# RLI1 Translation initiation factor RLI1 in Saccharomyces cerevisiae

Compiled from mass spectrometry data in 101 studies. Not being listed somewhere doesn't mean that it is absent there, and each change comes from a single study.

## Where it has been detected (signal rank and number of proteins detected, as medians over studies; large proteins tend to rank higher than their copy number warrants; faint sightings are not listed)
- cultured cells	rank 400 of 3000 (86 studies, middle half 300 to 560)
- meiotic cells	rank 610 of 2600 (1 study)
- colonies	rank 750 of 2500 (1 study)

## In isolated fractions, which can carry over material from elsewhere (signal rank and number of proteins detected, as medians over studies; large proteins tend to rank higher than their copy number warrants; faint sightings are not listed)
- cultured cells, 78,000 g pellet	rank 120 of 2800 (1 study)
- cultured cells, crude membranes	rank 150 of 3500 (1 study)
- cultured cells, polysome fraction F2 (disomes)	rank 97 of 920 (1 study)
- cultured cells, 24,000 g pellet	rank 190 of 3400 (1 study)
- cultured cells, polysome fraction F3	rank 99 of 840 (1 study)
- cultured cells, monosome fraction F1	rank 110 of 1000 (1 study)
- cultured cells, size-exclusion fraction 6 (high molecular weight)	rank 94 of 580 (1 study)
- cultured cells, polysome fraction F4	rank 120 of 810 (1 study)
- cultured cells, size-exclusion fraction 5 (high molecular weight)	rank 100 of 610 (1 study)
- cultured cells, 12,000 g pellet	rank 280 of 3600 (1 study)
- cultured cells, cytosol	rank 240 of 2600 (1 study)
- cultured cells, insoluble fraction	rank 270 of 3000 (2 studies, 200 to 350)
- cultured cells, heavy polysome fraction F5	rank 130 of 680 (1 study)
- cultured cells, 1,000 g pellet	rank 330 of 3900 (1 study)
- cultured cells, carbonate-washed membranes	rank 290 of 2900 (1 study)
- cultured cells, 3,000 g pellet	rank 420 of 3900 (1 study)
- cultured cells, soluble fraction	rank 320 of 2200 (4 studies, 260 to 380)
- cultured cells, chromatin	rank 490 of 4300 (2 studies, 370 to 610)
- cultured cells, nucleus	rank 440 of 3400 (1 study)
- cultured cells, 6,000 g pellet	rank 490 of 4000 (1 study)
- cultured cells, ribosomes	rank 360 of 1900 (1 study)
- cultured cells, mitochondria	rank 750 of 3500 (2 studies, 560 to 940)

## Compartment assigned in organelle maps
- cytosol	yeast cells
- ribosome	yeast cells

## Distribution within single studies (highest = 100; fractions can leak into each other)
- fractions of cultured cells: crude membranes 100, whole 80, carbonate-washed membranes 74, ER membranes, Rtn1 immunoisolation 25
- fractions of cultured cells: 78,000 g pellet 100, cytosol 41, 24,000 g pellet 39, 1,000 g pellet 31, down to 6,000 g pellet 17

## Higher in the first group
- 46 °C for 30 min vs 25 °C [soluble fraction of Saccharomyces cerevisiae cultures]: 2.3× (n=3)
- Zeocin vs untreated, in wild-type cells [chromatin fraction of alpha-factor G1-arrested Saccharomyces cerevisiae cells]: 1.3× (n=3)
- 0.45 mM H2O2 (15 min) vs untreated, monosome fraction [sucrose gradient fractions of formaldehyde-crosslinked cytoplasmic extracts from Saccharomyces cerevisiae BY4741 cells]: 1.7× (n=4)
- 2 h recovery vs YPE growth, wild type [Saccharomyces cerevisiae cells]: 1.6× (n=3)

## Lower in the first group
- nitrogen limitation (C/N 50) vs carbon limitation [Saccharomyces cerevisiae chemostat cultures at dilution rate 0.2 per hour]: 1.3× (n=2)
- replicatively aged vs young cells, both in normal 2% dextrose [whole-cell extracts of Saccharomyces cerevisiae cells sorted by replicative age]: 3.6× (n=3)
- ethanol vs glucose as carbon source, wild type [Saccharomyces cerevisiae cells]: 1.5× (n=4)

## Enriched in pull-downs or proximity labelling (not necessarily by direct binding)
- Prp43-TAP pull-down vs untagged control pull-down [TAP pull-downs from Saccharomyces cerevisiae BY4741 cells grown in YPD]: quantified only in Prp43-TAP (n=4)
- Pwp2-GFP pull-down vs GFP alone, both with b2-DHFR clogger induced [GFP-Trap pull-downs from baker's yeast cells]: 2.9× (n=4)
- FLAG-tagged Jlp2 pull-down vs HA-tagged Jlp2 control [anti-FLAG pull-downs from Saccharomyces cerevisiae cells]: 8.2× (n=4)

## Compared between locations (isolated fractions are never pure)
- pellet vs supernatant fraction, unstressed [high-speed sedimentation fractions of cross-linked lysate of Saccharomyces cerevisiae cells expressing Myc-tagged Tpk3]: 2× lower (n=3)

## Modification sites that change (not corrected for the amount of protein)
- S349 phosphorylation (Q03195): rim15 deletion vs wild type, both treated with rapamycin for 1 h [Saccharomyces cerevisiae cells grown in synthetic dextrose complete medium]: 2.9× higher (n=3)
- S349 phosphorylation (Q03195): nitrogen starvation vs exponential growth, wild type [Saccharomyces cerevisiae wild-type cells grown in synthetic dextrose complete medium]: 2.1× higher (n=6)